# Mitochondrial import receptor subunit tom22 (tom22), Neurospora crassa

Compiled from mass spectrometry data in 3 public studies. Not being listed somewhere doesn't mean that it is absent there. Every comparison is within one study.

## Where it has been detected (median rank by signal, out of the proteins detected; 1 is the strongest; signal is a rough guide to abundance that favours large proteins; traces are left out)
* cultured cells	no. 1200 of 3200 (2 studies, 820 to 1500)
* conidia	no. 1800 of 3600 (1 study)
* mycelium	no. 2500 of 3600 (1 study)